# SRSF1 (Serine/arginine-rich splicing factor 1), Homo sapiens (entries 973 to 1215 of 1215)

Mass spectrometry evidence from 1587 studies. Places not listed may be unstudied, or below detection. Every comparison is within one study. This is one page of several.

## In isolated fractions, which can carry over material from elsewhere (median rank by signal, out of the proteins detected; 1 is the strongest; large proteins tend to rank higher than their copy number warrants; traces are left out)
  MDA-MB-231 cells, extracellular vesicles [#320 of 1900 (2 studies, 200 to 430)]
  U937 cells, culture medium [#340 of 2100 (1 study)]
  lung, soluble fraction [#360 of 2300 (1 study)]
  glomerulus, extracellular matrix-enriched fraction [#250 of 1100 (1 study)]
  IMR-5 cells, plasma membrane [#520 of 4500 (1 study)]
  IMR-90 cells, soluble fraction [#660 of 7100 (1 study)]
  1411H cells, culture medium [#250 of 990 (1 study)]
  PC-3 cells, membranes [#540 of 4600 (1 study)]
  SH-SY5Y cells, cell surface [#390 of 2300 (1 study)]
  HBEC34-KT cells, culture medium [#610 of 5000 (1 study)]
  NGP cells, plasma membrane [#660 of 5500 (1 study)]
  HEK293F cells, microsomes [#540 of 3500 (1 study)]
  KM12L4a cells, culture medium [#480 of 2700 (1 study)]
  MDA-MB-231 cells, culture medium [#450 of 2300 (2 studies, 400 to 490)]
  Jurkat cells, extracellular vesicles [#510 of 3100 (2 studies, 240 to 790)]
  BxPC-3 cells, extracellular vesicles (Homo sapiens with Rattus norvegicus) [#290 of 960 (1 study)]
  AGS cells, extracellular vesicles [#360 of 1400 (1 study)]
  liver, RIPA-insoluble fraction [#380 of 1600 (1 study)]
  colorectal cancer organoids, culture medium [#600 of 3700 (1 study)]
  LS1034 cells, culture medium [#740 of 5700 (1 study)]
  HCT116 cells, culture medium [#490 of 2500 (1 study)]
  trophectoderm stem cells, nanovesicles [#460 of 2100 (1 study)]
  SW480 cells, culture medium [#610 of 3700 (2 studies, 580 to 650)]
  HEK293F cells, sucrose cushion pellet [#460 of 2000 (1 study)]
  neuroblastoma xenograft, plasma membrane [#690 of 4500 (1 study)]
  iPSC-derived astrocytes, extracellular vesicles (Homo sapiens with JC polyomavirus) [#610 of 3600 (1 study)]
  HS-5 cells, culture medium [#460 of 1900 (1 study)]
  HEK293T cells, FUS droplets [#510 of 2400 (1 study)]
  SW480 cells, extracellular vesicles [#480 of 2000 (1 study)]
  MOLM-14 cells, extracellular vesicles [#560 of 2800 (1 study)]
  umbilical vein endothelial cells, mitochondria [#580 of 2900 (1 study)]
  Huh7 cells, culture medium [#420 of 1400 (1 study)]
  U2OS cells, mitochondria-enriched membranes [#720 of 3900 (1 study)]
  A549 cells, culture medium [#620 of 2900 (2 studies, 120 to 1100)]
  primary NK cells, extracellular vesicles [#480 of 1700 (1 study)]
  plasma cells, cell surface [#700 of 3500 (1 study)]
  HEK293T cells, extracellular vesicles [#770 of 4200 (1 study)]
  16HBE14o- cells, microvesicles (Homo sapiens with Mycobacteroides abscessus) [#830 of 4500 (1 study)]
  liver, low-speed pellet [#750 of 3600 (1 study)]
  Expi293F cells, extracellular vesicles [#670 of 2900 (1 study)]
  ASC52telo cells, extracellular vesicles [#760 of 3700 (1 study)]
  pancreatic ductal adenocarcinoma cells, secretome [#700 of 3100 (1 study)]
  HUVEC, culture medium [#720 of 3100 (1 study)]
  PC-3 cells, extracellular vesicles [#780 of 3600 (1 study)]
  Kelly cells, plasma membrane [#760 of 3400 (1 study)]
  T47D cells, mitochondria [#600 of 2100 (1 study)]
  HEK293F cells, cytosol [#720 of 2900 (1 study)]
  Man-13 embryonic stem cells, culture medium [#650 of 2300 (1 study)]
  HEK293 cells, soluble fraction [#910 of 4300 (1 study)]
  HNSCC cell lines, culture medium [#770 of 3000 (1 study)]
  MDS-L cells, nucleus [#700 of 2400 (1 study)]
  HEK293T cells, mitochondria [#750 of 2700 (1 study)]
  retina, lysis buffer extract [#1000 of 4400 (1 study)]
  BEAS-2B cells, cytoplasm [#950 of 3800 (1 study)]
  A549 cells, late endosomes (Homo sapiens with Influenza A virus) [#1300 of 7200 (1 study)]
  K562 cells, lysosomes [#950 of 3700 (1 study)]
  nasal epithelial cells, mucus [#1100 of 4000 (1 study)]
  iPSC-derived cardiac fibroblast matrix, decellularized extracellular matrix [#1300 of 5700 (1 study)]
  HEK293F cells, cytoplasm [#1300 of 5700 (1 study)]
  bronchial epithelial cells, mucus [#1100 of 4000 (1 study)]
  NLF cells, plasma membrane [#1200 of 4300 (1 study)]
  retina, RIPA buffer extract [#1300 of 4600 (1 study)]
  fibroblasts, cytosol [#1700 of 6100 (1 study)]
  fibroblasts, organelles [#1900 of 6700 (1 study)]

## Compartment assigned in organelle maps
  nucleus [U2OS cells, NCI-H1568 cells, NCI-H1975 cells, NCI-H2009 cells, NCI-H727 cells, MRC-5 cells, liver, HEK293 cells, SGBS adipocytes, SGBS preadipocytes, THP-1 cells, CFBE41o- cells]
  high-density nucleosol, including ribosome [HCC827 cells, MCF7 cells, NCI-H322 cells, U251 cells]

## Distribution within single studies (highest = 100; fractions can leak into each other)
  haematopoietic and lymphoid cancer cell lines 100, bone cancer cell lines 71, autonomic ganglia cancer cell lines 67, prostate cancer cell lines 64, down to thyroid cancer cells 30
  hCMEC/D3 cells crude membranes 100, HBMEC/ciB cells crude membranes 88, HBMEC/ciB cells plasma membrane 54, hCMEC/D3 cells plasma membrane 35
  cerebral cortex 100, lateral ganglionic eminence 55, medial ganglionic eminence 53, striatum 47, down to spinal cord 20
  fractions of trophectoderm stem cells: nanovesicles 100, whole 65
  stromal vascular fraction 100, white adipose tissue 56, adipocytes 30
  SW1990 cells 100, MIA PaCa-2 cells 57, HPAC cells 42, Panc 10.05 cells 38, down to PANC-1 cells 30
  PH5CM-LTb1 cells 100, PH5CH-LTm cells 98, Hep3B cells 72, Huh7 cells 70, down to PLC/PRF/5 cells 49
  SH-SY5Y cells 100, NLF cells 55, NBL-S cells 49
  GIN28 cells 100, GIN8 cells 73, GIN31 cells 49, astrocytes 43
  GIN28 cells membranes 100, GIN8 cells membranes 98, astrocytes membranes 77, GIN31 cells membranes 34
  fractions of neural stem cells: nucleus 100, whole 37, cytosol 28
  fractions of HEK293T cells: microsomes 100, whole 21, REEP5-positive ER membrane vesicles 14
  fractions of HEK293T cells: microsomes 100, SEC61b-positive ER membrane vesicles 39, whole 25
  fractions of MDA-MB-231 cells: small extracellular vesicles 100, large extracellular vesicles 29, blebbisomes 12, motile vesicles 4

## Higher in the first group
  SARS-CoV-2 infection vs mock, in primary human brain astrocytes cultured from healthy cortical tissue: 1.4x (n=3)
  HIV-1 and SARS-CoV-2 co-infection vs mock, in primary human brain astrocytes cultured from healthy cortical tissue: 1.7x (n=3)
  colorectal cancer tumor vs adjacent normal tissue, in colon tissue from colorectal cancer patients: 1.8x (n=45)
  cysteine vs untreated, in human cultured cells: 1.8x (n=3)
  CSC-enriched spheroids in serum-free 3D culture vs adherent parental cells in serum-containing medium, in human HCT116 colorectal cancer cells: 1.6x (n=3)
  poliovirus (4 h) vs mock, in polysomes isolated from human Huh7 cells: 3.6x (n=3)
  day 7 vs day 0 of differentiation, in human imBMEP-A immortalized bone marrow erythroid progenitor cells: 1.6x (n=8)
  iPSC 201B7 vs parental dermal fibroblasts, in human induced pluripotent stem cells 201B7 vs human dermal fibroblasts HDF1388 in culture: 1.6x (n=3)
  Crohn's disease vs healthy control, in intestinal biopsies (ileum or colon) from newly diagnosed, treatment-naive patients and healthy controls: 1.6x (n=67)
  JC polyomavirus infection (day 14) vs mock infection, in small extracellular vesicles from the supernatant of human iPSC-derived astrocytes: 2.5x (n=4)
  JC polyomavirus infection (day 21) vs mock infection, in small extracellular vesicles from the supernatant of human iPSC-derived astrocytes: 2.8x (n=4)
  JC polyomavirus infection (day 28) vs mock infection, in small extracellular vesicles from the supernatant of human iPSC-derived astrocytes: 4.6x (n=4)
  TNFα and IL-1β stimulation (14 days) vs unstimulated, in small extracellular vesicles from the supernatant of human iPSC-derived astrocytes: 3.8x (n=5)
  day 5 vs day 0 of doxycycline-induced NGN3 differentiation, in human NGN3-inducible iPSC-derived neurons (NGN3m line) differentiated in culture: 2.2x (n=3)
  day 7 of differentiation vs day 0 iPSCs, in human Ff-I01 iPSCs differentiated into hepatocyte-like cells in 2D culture: 1.6x (n=3)
  day 9 of differentiation vs day 0 iPSCs, in human Ff-I01 iPSCs differentiated into hepatocyte-like cells in 2D culture: 1.4x (n=3)
  lung adenocarcinoma vs matched adjacent normal lung, in surgically resected lung tissue from lung adenocarcinoma patients: 1.9x (n=22)
  co-culture with neural progenitor cells vs spheroids alone, in human MCF-7 breast cancer cells FACS-sorted from 3D spheroids: 1.3x (n=4)
  formalin-fixed paraffin-embedded vs fresh frozen preservation, in WHO grade I meningioma tumour tissue from patients: 1.6x (n=8)
  TA shRNA knockdown vs wild type (10 days), in human MKL-1 Merkel cell carcinoma cells: 1.5x (n=3)
  100 nM crenolanib vs DMSO control, in extracellular vesicles secreted by human MOLM-14 acute myeloid leukemia cells: 2x (n=3)
  10 nM crenolanib plus 50 nM HPI-1 vs DMSO control, in extracellular vesicles secreted by human MOLM-14 acute myeloid leukemia cells: 1.9x (n=3)
  acinar cell carcinoma vs normal, in formalin-fixed paraffin-embedded pancreas tissue from people: 2.1x (n=9)
  pancreatoblastoma vs normal, in formalin-fixed paraffin-embedded pancreas tissue from people: 2.7x (n=9)
  prostate cancer (all five grades pooled) vs benign prostatic hyperplasia, in prostate tissue from men after radical prostatectomy: 1.9x (n=5)
  synovial sarcoma vs undifferentiated pleomorphic sarcoma, in formalin-fixed paraffin-embedded soft tissue sarcoma tumours from patients: 2.2x (n=8)
  oxaliplatin vs untreated, both with OGT knockdown, in human SW620 colorectal cancer cells: 1.8x (n=3)
  semantic dementia vs non-demented controls, in laser-microdissected grey matter of temporal cortex from human post-mortem brain: 1.8x (n=22)
  Sertoli cell only syndrome vs obstructive azoospermia with normal spermatogenesis, in formalin-fixed paraffin-embedded testis biopsies from men with azoospermia: 1.8x (n=9)
  TNF plus cycloheximide (24 h) vs before treatment, in culture supernatant of human THP-1 cells: 2.1x (n=4)
  H2O2 (60 min) vs untreated, in chromatin fraction of human U2OS cells: 1.6x (n=4)

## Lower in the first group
  actinomycin D + nutlin-3a vs untreated, in human A549 lung carcinoma cells (lysate): 1.8x (n=3)
  EBV infection (28 days) vs uninfected, in primary B cells isolated from human peripheral blood and cultured: 1.3x (n=3)
  TWS119 (7 µmol/L) vs DMSO, in chronically stimulated human primary CD8+ T cells expanded in culture: 1.6x (n=3)
  day 120 vs day 0 of differentiation, in human cerebral organoids derived from stem cells: 1.3x (n=4)
  rosiglitazone vs solvent control, in adipocytes differentiated in culture from stromal vascular fraction cells of human subcutaneous adipose tissue: 1.6x (n=7)
  3D bioreactor vs 2D plate culture, exomeres, in conditioned medium of human DiFi colorectal cancer cells: quantified only in Exomere 2D (n=3)
  3D bioreactor vs 2D plate culture, supermeres, in conditioned medium of human DiFi colorectal cancer cells: quantified only in Supermere 2D (n=3)
  TXNIP knockout vs non-targeting control, in serum-free conditioned medium (secretome) of human DLD1 colorectal cancer cells: 1.4x (n=3)
  AIFM1 knockout vs wild type, in AIFM1 complex size-exclusion fractions (100-200 kDa) of lysates from human HEK293T cells: 1.7x (n=4)
  MG132 vs DMSO in cysteine-free medium, in human HEK293T cells: 1.7x (n=4)
  14 days on 2D polystyrene vs day 0, in CD34-positive hematopoietic stem cells from mobilized peripheral blood of healthy donors, expanded in vitro: 1.6x (n=4)
  day 12 of hepatogenic differentiation vs day 0 undifferentiated, in human induced pluripotent stem cells undergoing hepatogenic differentiation: 1.6x (n=4)
  ionizing radiation-induced senescence vs proliferating cells, in human hTERT RPE-1 retinal pigment epithelial cells: 2.3x (n=4)
  5 uM alpha-amanitin (24 h) vs DMSO control, in secretome (conditioned medium) of human Huh-7 cells: 1.4x (n=2)
  Ngn2-induced neurons (18 days) vs hiPSCs, in human hiPSC-derived Ngn2-induced neurons vs human hiPSCs: 2.3x (n=2)
  day 40 neurons vs undifferentiated iPSCs, in human iPSC-derived NGN2-induced glial-free excitatory neurons (igNeurons) differentiated from iPSCs: 2.4x (n=3)
  day 60 vs day 5 of maturation, wild type, in human iPSC-derived cardiomyocytes: 2.8x (n=3)
  iPSC-derived endothelial cells (day 21) vs undifferentiated iPSCs, in human iPSC-derived endothelial cells vs human induced pluripotent stem cells: 2.2x (n=3)
  day 17 of differentiation vs day 0, in human induced pluripotent stem cells differentiated into keratinocytes in culture: 1.9x (n=5)
  day 21 of differentiation vs day 0 iPSCs, in human Ff-I01 iPSCs differentiated into hepatocyte-like cells in 2D culture: 1.7x (n=3)
  MYLIP knockdown vs non-targeting control, in lysosomes isolated by Lyso-IP from human K562 CRISPRi cells (total lysosomal extract): 1.7x (n=3)
  ATP6V1E1 knockdown vs non-targeting control, in lysosomes isolated by Lyso-IP from human K562 CRISPRi cells (total lysosomal extract): 2.4x (n=3)
  fibrotic honeycomb airways vs non-fibrotic control airways, in airway cells laser-microdissected from human lung tissue sections: 1.6x (n=6)
  M1 macrophages vs monocytes, in monocyte-derived myeloid cells from healthy human blood donors vs monocytes from healthy human blood donors: 1.9x (n=3)
  M2 macrophages vs monocytes, in monocyte-derived myeloid cells from healthy human blood donors vs monocytes from healthy human blood donors: 1.9x (n=3)
  palbociclib (7 days) vs DMSO, in serum-containing medium, in human MDA-MB-231 breast cancer cells: 2x (n=2)
  palbociclib (7 days) vs DMSO, serum-free medium for the last 24 h, in human MDA-MB-231 breast cancer cells: 1.7x (n=3)
  palbociclib (7 days) vs DMSO, in serum-free culture medium of human MDA-MB-231 breast cancer cells: 1.5x (n=3)
  PMA vs untreated, in human MO3.13 oligodendroglial cell line: 1.6x (n=3)
  PC3 prostate cancer cells vs benign RWPE-1 cells, both in MEM, in human PC3 prostate cancer cells vs human RWPE-1 benign prostate epithelial cells: 1.7x (n=3)
  day 18 vs day 0 of neuronal induction, 2D culture, in human ReNcell neural stem cells differentiated into neurons: 1.5x (n=2)
  palbociclib 6 days vs 2 days, in human RPE1 cells arrested in G1 with palbociclib: 1.3x (n=3)
  palbociclib alone (enlarged) vs palbociclib plus Torin1 for 6 days, in human RPE1 cells arrested in G1 with palbociclib: 1.5x (n=3)
  enlarged cells vs contact-inhibited cells, both in palbociclib for 6 days, in human RPE1 cells arrested in G1 with palbociclib: 1.4x (n=3)
  postoperative leakage vs no leakage, day 3 after surgery, in postoperative abdominal drain fluid from patients after pancreatic surgery: 1.6x (n=14)
  aging vs control, in human WI-38 fibroblast cells: 2x

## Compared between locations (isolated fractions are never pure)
  embryonal carcinoma cells vs foreskin fibroblasts, in Homo sapiens: 1.7x higher (n=3)
  late vs early endosomes, infected without amphotericin B, in Homo sapiens A549 cells: 2.3x lower (n=3)
  primary adipocytes vs stromal vascular fraction, in Homo sapiens: 3.4x lower (n=7)
  anion exchange early peak vs protein extract, in guanidine-HCl extracts of thoracic aortic aneurysm tissue from patients: 8.1x higher (n=3)
  anion exchange late peak vs early peak, in guanidine-HCl extracts of thoracic aortic aneurysm tissue from patients: quantified only in AEX early peak (n=3)
  anion exchange late peak vs protein extract, in guanidine-HCl extracts of thoracic aortic aneurysm tissue from patients: quantified only in Protein extract (n=4)
  CAF secretome vs colorectal cancer cell secretome, in Homo sapiens culture medium: 1.6x lower (n=9)
  nucleus vs cytosol, resting cells, in Homo sapiens CD4+ T cells: 4.4x higher (n=3)
  isolated cerebral vessels vs bulk cortical tissue, in cortical brain tissue of healthy adult humans: 6.4x higher (n=4)
  nucleus vs cytoplasm in mock-infected cells, in Homo sapiens cultured cells: 70x higher (n=4)
  non-vesicular fraction vs small EVs, in conditioned medium of human DiFi colorectal cancer cells grown in a 3D hollow-fiber bioreactor: quantified only in Non-vesicular (n=4)
  embryonic stem cells vs foreskin fibroblasts, in Homo sapiens: 1.9x higher (n=3)
  epithelium overlying fibroblastic foci vs IPF alveoli, in laser-capture microdissected formalin-fixed lung tissue from humans: 1.6x higher (n=11)
  fibroblastic foci vs IPF alveoli, in laser-capture microdissected formalin-fixed lung tissue from humans: 1.8x lower (n=12)
  fibroblasts vs iPSCs, in Homo sapiens: 1.3x lower (n=3)
  foreskin fibroblasts vs H9 embryonic stem cells, in Homo sapiens: 1.3x lower (n=3)
  foreskin fibroblasts vs HS980 embryonic stem cells, in Homo sapiens: 1.6x lower (n=3)
  plasma membrane vs crude membrane in HBMEC/ciB cells, in Homo sapiens HBMEC/ciB cells: 1.7x lower (n=3)
  plasma membrane vs crude membrane in hCMEC/D3 cells, in Homo sapiens hCMEC/D3 cells: 3x lower (n=3)
  nuclear fraction vs cytoplasmic fraction, in Homo sapiens HEK293F cells: 54x higher (n=4)
  microsomes vs cell lysate, in human HEK293T cells expressing cleavable epitope-tagged REEP5: 4.5x higher (n=3)
  microsomes vs cell lysate, in human HEK293T cells expressing cleavable epitope-tagged SEC61b: 3.9x higher (n=3)
  HT-29 cells vs iPSCs, in Homo sapiens: 1.5x lower (n=3)
  HUVECs vs iPSCs, in Homo sapiens: 2.6x lower (n=3)
  neurites vs somata, wild-type ZNF804A, in Homo sapiens iPSC-derived cortical neurons: 2.8x lower (n=5)
  CD44-negative GLAST-negative oligodendrocyte-like cells vs CD44-positive GLAST-positive astrocyte-like cells, in sorted cells of the IDH1-mutant astrocytoma-derived line LGG275 after growth factor withdrawal: 1.9x higher (n=3)
  MoVes vs small EVs, in extracellular vesicles from human MDA-MB-231 breast cancer cells: 22x lower (n=3)
  nucleus vs whole cell input, in human neural stem cells: 2.6x higher (n=4)
  nucleus vs cytosol, in human neural stem cells: 3.5x higher (n=4)
  stroma vs tumor epithelium, in Homo sapiens: 2.3x lower (n=15)
  tumor cell compartment vs stroma compartment, primary tumor, in Homo sapiens: 3.1x higher (n=12)
  spinal cord vs cerebral cortex, in formalin-fixed paraffin-embedded mid-gestation human fetal brain tissue (14-16 gestational weeks): 3.9x lower (n=6)
  small extracellular vesicles vs cell lysate, in human SW480 colorectal cancer cells: 25x lower (n=3)
  small membrane-bound remnants vs cell lysate, in human SW480 colorectal cancer cells: 3.5x lower (n=3)
  small extracellular vesicles vs cell lysate, in human SW620 colorectal cancer cells: 42x lower (n=3)
  large extracellular vesicles vs cell lysate, in human SW620 colorectal cancer cells: 26x lower (n=3)
  small membrane-bound remnants vs cell lysate, in human SW620 colorectal cancer cells: 3x lower (n=3)
  whole adipose tissue vs stromal vascular fraction, in Homo sapiens: 1.7x lower (n=7)

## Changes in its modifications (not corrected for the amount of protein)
  K38 ubiquitination (GlyGly-Lys) (Q07955): SARS-CoV-2 infection (24 h) vs mock, in human A549-ACE2 cells: 2.7x lower (n=4)
  S199 phosphorylation (Q07955): MitoQ vs untreated, in human BE(2)-C MYCN-amplified neuroblastoma cells: 2.7x higher (n=3)
  S199 phosphorylation (Q07955): calcium ionophore-derived EVs (30 min) vs PBS, in human HMEC-1 microvascular endothelial cells: 1.6x higher (n=3)
  S199 phosphorylation (Q07955): z-VAD-FMK added to carfilzomib vs carfilzomib alone, in human MM.1S multiple myeloma cells: 5.7x lower (n=3)
  S199 phosphorylation (Q07955): cisplatin for 24 h vs untreated, V5 control cells, in human OVCAR5 ovarian cancer cells: 3.2x higher (n=4)
  S199 phosphorylation (Q07955): cisplatin for 24 h vs untreated, V5-CT45 cells, in human OVCAR5 ovarian cancer cells: 4.9x higher (n=4)
  S199 phosphorylation (Q07955): differentiated adipocytes (solvent) vs preadipocytes, in differentiated human SGBS adipocytes at day 12 vs human SGBS preadipocytes: 9x lower (n=4)
  S199 phosphorylation (Q07955): SCF (8 min) vs untreated, in human skin-derived mast cells cultured from skin: 2.6x lower (n=3)
  S199 phosphorylation (Q07955): SCF (30 min) vs untreated, in human skin-derived mast cells cultured from skin: 2.8x lower (n=3)
  S199 phosphorylation (Q07955): SCF (8 min) vs untreated, in human skin-derived mast cells cultured from foreskin tissue: 2.6x lower (n=3)
  S199 phosphorylation (Q07955): SCF (30 min) vs untreated, in human skin-derived mast cells cultured from foreskin tissue: 2.8x lower (n=3)
  S199 phosphorylation (Q07955): LB-100 (4 µM, 12 h) vs untreated, in human SW-480 colorectal adenocarcinoma cells: 1.8x lower (n=4)
  S199 phosphorylation (Q07955): MRTX1257 (24 h) vs DMSO, in human SW837 colorectal cancer cells: 1.3x higher (n=4)
  S199 phosphorylation (Q07955): MRTX1257 (72 h) vs DMSO, in human SW837 colorectal cancer cells: 1.8x higher (n=4)
  S2 phosphorylation (Q07955): overnight delay vs direct processing, both snap-frozen, in mononuclear cells from acute myeloid leukemia patient blood, snap-frozen: 2.7x higher (n=2)
  S2 phosphorylation (Q07955): cisplatin for 24 h vs untreated, V5-CT45 cells, in human OVCAR5 ovarian cancer cells: 2.3x lower (n=4)
  S201 phosphorylation (Q07955): 10% serum (10 min) vs untreated, in human DLD-1 cells: 2.4x lower (n=4)
  S201 phosphorylation (Q07955): 10% serum (10 min) vs untreated, in human MIA PaCa-2 cells: 1.6x lower (n=4)
  S201 phosphorylation (Q07955): cisplatin for 24 h vs untreated, V5 control cells, in human OVCAR5 ovarian cancer cells: 3.2x higher (n=4)
  S201 phosphorylation (Q07955): cisplatin for 24 h vs untreated, V5-CT45 cells, in human OVCAR5 ovarian cancer cells: 5.6x higher (n=4)
  S201 phosphorylation (Q07955): differentiated adipocytes (solvent) vs preadipocytes, in differentiated human SGBS adipocytes at day 12 vs human SGBS preadipocytes: 7.9x lower (n=4)
  S201 phosphorylation (Q07955): SCF (8 min) vs untreated, in human skin-derived mast cells cultured from skin: 2.5x lower (n=3)
  S201 phosphorylation (Q07955): SCF (30 min) vs untreated, in human skin-derived mast cells cultured from skin: 2.7x lower (n=3)
  S201 phosphorylation (Q07955): SCF (8 min) vs untreated, in human skin-derived mast cells cultured from foreskin tissue: 2.5x lower (n=3)
  S201 phosphorylation (Q07955): SCF (30 min) vs untreated, in human skin-derived mast cells cultured from foreskin tissue: 2.7x lower (n=3)
  S201 phosphorylation (Q07955): LB-100 (4 µM, 12 h) vs untreated, in human SW-480 colorectal adenocarcinoma cells: 1.6x lower (n=4)
  S201 phosphorylation (Q07955): MRTX1257 (72 h) vs DMSO, in human SW837 colorectal cancer cells: 1.7x higher (n=4)
  S205 phosphorylation (Q07955): CT45 siRNA vs control siRNA, untreated, in human 59M ovarian cancer cells: 7.5x higher (n=4)
  S205 phosphorylation (Q07955): MRTX1257 (72 h) vs DMSO, in human NCI-H358 lung cancer cells: 1.5x higher (n=4)
  S205 phosphorylation (Q07955): 10% serum (10 min) vs untreated, in human HepG2 cells: 37x lower (n=4)
  S205 phosphorylation (Q07955): overnight delay vs direct processing, both snap-frozen, in mononuclear cells from acute myeloid leukemia patient blood, snap-frozen: 2.8x higher (n=2)
  S205 phosphorylation (Q07955): MRTX1257 (24 h) vs DMSO, in human MIA PaCa-2 pancreatic cancer cells: 1.8x higher (n=4)
  S205 phosphorylation (Q07955): 10% serum (10 min) vs untreated, in human ML-1 cells: 44x lower (n=4)
  S205 phosphorylation (Q07955): DYRK1B-SFB overexpression (doxycycline, 36 h) vs DYRK1B control line, in human RPE1 epithelial cells: 1.5x lower (n=2)
  S205 phosphorylation (Q07955): differentiated adipocytes (solvent) vs preadipocytes, in differentiated human SGBS adipocytes at day 12 vs human SGBS preadipocytes: 2.7x lower (n=4)
  S205 phosphorylation (Q07955): MRTX1257 (24 h) vs DMSO, in human SW837 colorectal cancer cells: 1.5x higher (n=4)
  S205 phosphorylation (Q07955): MRTX1257 (72 h) vs DMSO, in human SW837 colorectal cancer cells: 2.7x higher (n=4)
  S227 phosphorylation (Q07955): ARS-1620 (24 h) vs DMSO, in human MIA PaCa-2 pancreatic cancer cells grown in 3D ultra-low adherence culture: 4.8x higher (n=3)
  S231 and/or S234 phosphorylation (Q07955): 2 µM rosiglitazone vs solvent control, in differentiated human SGBS adipocytes at day 12: 9.7x lower (n=4)
  S231 and/or S234 phosphorylation (Q07955): differentiated adipocytes (solvent) vs preadipocytes, in differentiated human SGBS adipocytes at day 12 vs human SGBS preadipocytes: 6.2x lower (n=4)
  S234 phosphorylation (Q07955): hypoxia and glucose deprivation vs normoxia and glucose-replete, in human 5637 bladder cancer cells: 1.8x higher (n=3)
  S234 phosphorylation (Q07955): 10% serum (10 min) vs untreated, in human BT-474 cells: 35x lower (n=4)
  S234 phosphorylation (Q07955): 10% serum (10 min) vs untreated, in human HaCaT cells: 2x lower (n=4)
  S234 phosphorylation (Q07955): z-VAD-FMK added to carfilzomib vs carfilzomib alone, in human MM.1S multiple myeloma cells: 2.9x lower (n=3)
  S234 phosphorylation (Q07955): vvDD-IL2 vaccinia virus infection vs mock, in human PANC-1 pancreatic carcinoma cells: 1.4x higher (n=4)
  S234 phosphorylation (Q07955): okadaic acid vs untreated, in human retinal pigment epithelial cells: 1.5x lower (n=3)
  S238 phosphorylation (Q07955): hypoxia and glucose deprivation vs normoxia and glucose-replete, in human 5637 bladder cancer cells: 1.8x higher (n=3)
  S238 phosphorylation (Q07955): 10% serum (10 min) vs untreated, in human HaCaT cells: 2.4x lower (n=4)
  S238 phosphorylation (Q07955): z-VAD-FMK added to carfilzomib vs carfilzomib alone, in human MM.1S multiple myeloma cells: 8x lower (n=3)
  S238 phosphorylation (Q07955): vvDD-IL2 vaccinia virus infection vs mock, in human PANC-1 pancreatic carcinoma cells: 1.6x higher (n=4)
  S238 phosphorylation (Q07955): okadaic acid vs untreated, in human retinal pigment epithelial cells: 1.5x lower (n=3)
  S238 phosphorylation (Q07955): 2 µM rosiglitazone vs solvent control, in differentiated human SGBS adipocytes at day 12: 9.7x lower (n=4)
  S238 phosphorylation (Q07955): differentiated adipocytes (solvent) vs preadipocytes, in differentiated human SGBS adipocytes at day 12 vs human SGBS preadipocytes: 6.2x lower (n=4)
  S242 phosphorylation (Q07955): vvDD-IL2 vaccinia virus infection vs mock, in human PANC-1 pancreatic carcinoma cells: 1.6x higher (n=4)
  S242 phosphorylation (Q07955): MRTX1257 (24 h) vs DMSO, in human SW837 colorectal cancer cells: 2.7x higher (n=4)
  S242 phosphorylation (Q07955): MRTX1257 (72 h) vs DMSO, in human SW837 colorectal cancer cells: 4.8x higher (n=4)
  Y170 tyrosine phosphorylation (Q07955): CSK inhibitor (120 min) vs DMSO, in human DOHH2 B-cell lymphoma cells: 1.8x higher (n=3)
  Y202 phosphorylation (Q07955): 10% serum (10 min) vs untreated, in human HaCaT cells: 2.6x lower (n=4)